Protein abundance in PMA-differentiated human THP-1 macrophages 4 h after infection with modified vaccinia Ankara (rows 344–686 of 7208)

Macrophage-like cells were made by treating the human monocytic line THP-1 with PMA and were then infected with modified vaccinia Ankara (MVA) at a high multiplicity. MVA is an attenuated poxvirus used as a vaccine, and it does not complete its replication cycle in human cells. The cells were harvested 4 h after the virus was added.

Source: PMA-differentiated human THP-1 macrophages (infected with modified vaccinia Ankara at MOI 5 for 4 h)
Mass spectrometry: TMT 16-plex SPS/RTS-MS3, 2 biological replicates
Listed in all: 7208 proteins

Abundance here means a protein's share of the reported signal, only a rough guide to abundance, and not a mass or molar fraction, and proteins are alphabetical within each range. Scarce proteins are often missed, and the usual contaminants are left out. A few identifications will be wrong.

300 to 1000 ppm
ABCE1; ABCF2; ACACA; ACADM; ACAM3000_MVA_052 from Vaccinia virus; ACAM3000_MVA_059 from Vaccinia virus; ACAM3000_MVA_187 from Vaccinia virus; ACAT1; ACIN1; ACO2; ACSL4; AFG3L2; AGL; AHCTF1; AIFM1; AIMP1; AKAP9; ALDH1L2; ALDH2; ALDH9A1; ANXA2; ANXA4; APBB1IP; APEX1; APRT; ARF1.
ARHGAP18; ARHGDIB; ARHGEF1; ARHGEF2; ARPC3; ARPC4; ASAP1; ASPH; ASS1; ATG7; ATP1A1; ATP5PD; ATP6V1A; ATP6V1C1; ATXN10; BCAP31; BIRC6; BLMH; BZW1; CACYBP; CAPN2; CAPRIN1; CAPZA1; CAPZB; CARS1; CCAR2.
CCDC88A; CCT2; CDC37; CHD4; CKAP4; CKAP5; CLIP1; COLGALT1; COMT; COPB2; CORO1C; CORO7; COTL1; CPT1A; CPT2; CSDE1; CTSG; CUL1; CUL4B; DDX46; DHX15; DIAPH2; DIS3; DLD; DNAJC3; DNMT1.
DOCK8; DPP3; DPYSL2; DYNC1LI1; EDC4; EEF1B2; EFHD2; EFTUD2; EHD4; EIF2S1; EIF3C; EIF3D; EIF3L; EIF3M; EIF4A2; EIF4G3; EMC1; EPB41L2; EPS15; ERAP1; ERLIN1; ERLIN2; ERO1A; ERP44; ESYT1; ETFA.
EXOC4; EXOSC10; EZR; FABP4; FHOD1; FKBP4; GCLC; GDI2; GMFG; GMPS; GOLGA2; GOLGA3; GOLGA4; GPD2; GSTK1; GSTO1; GSTP1; H1-3; H1-5; H2AX; HARS1; HCLS1; HDGF; HEATR1; HK1; HK2.
HNRNPA3; HNRNPC; HNRNPDL; HNRNPH1; HP1BP3; HSPA1B; HUWE1; IARS1; IARS2; IDE; IFI16; ILK; INPPL1; IPO5; ITGA5; ITGAL; JMJD1C; KANK1; KARS1; KNTC1; LAP3; LGALS3; LMAN2; LMNB2; LRRC59; LRRC8C.
LRRFIP1; MAN2B1; MARS1; MCM2; MCM4; MCM5; MDN1; MLEC; MTA2; MTDH; MTHFD1L; MTREX; MVA008 from Vaccinia virus; MVA019 from Vaccinia virus; MVA021 from Vaccinia virus; MVA046 from Vaccinia virus; MVA077L from Vaccinia virus; MVA114 from Vaccinia virus; MVA117 from Vaccinia virus; MVA129R from Vaccinia virus; MYBBP1A; MYL6; MYO18A; MYO1F; MYO5A; MYO9B.
NAA15; NAMPT; NAP1L1; NARS1; NBAS; NCF1; NES; NIBAN1; NIBAN2; NMI; NOMO2; NOP56; NRDC; NUDC; NUMA1; NUP205; OPG066 from Vaccinia virus; OPG174 from Vaccinia virus; OPG198 from Vaccinia virus; OSBPL8; PABPC1; PACSIN2; PAICS; PAK2; PARK7; PDS5A.
PDS5B; PFKL; PHB1; PI4KA; PLCB2; PLIN3; PLOD3; PNP; PNPT1; POLR1A; POLR2A; POLR2B; POP1; PPA2; PPFIBP1; PPP2R1A; PPP5C; PRDX2; PRDX3; PRDX4; PRDX5; PRDX6; PRKCSH; PRPF40A; PRPF6; PRRC2C.
PSAP; PSMA4; PSMA6; PSMC3; PSMC5; PSMD12; PSMD13; PSMD3; PTPRE; PUM3; PYGB; QARS1; RAB3GAP1; RAB3GAP2; RAB7A; RAB8B; RAD50; RALY; RAP1A; RBM17; RECQL; RLF; ROCK1; ROCK2; RPL10A; RPL17.
RPL18A; RPL24; RPL28; RPL3; RPL32; RPL5; RPL6; RPL7; RPL8; RPS10; RPS15A; RPS18; RPS19; RPS4X; RPS6KA1; RRBP1; RRP12; RTCB; RUVBL2; S100A11; SACM1L; SACS; SARS1; SART3; SCARB2; SCFD1.
SEPTIN9; SERBP1; SF3A3; SF3B2; SFPQ; SH3BP1; SHMT2; SLC25A3; SLC25A4; SLK; SMARCC2; SMC1A; SMC3; SMC4; SMCHD1; SNRNP70; SNX6; SRP72; SRPRA; SRRM2; SUCLG2; TBCE; TCOF1; TDRD7; TIMM44; TMED10.
TMF1; TMX3; TNPO1; TOR1AIP1; TPM4; TPT1; TRRAP; TUBB4B; TUBB6; TWF2; TXLNA; TXN; UBC; UBR5; UGDH; UGP2; UNC45A; UQCRC2; USP15; VASP; VAV1; VDAC3; VITF3L from Vaccinia virus; VPS35; WAPL; XPNPEP1.
XPOT; XRN2; YWHAG; ZFR; ZMPSTE24.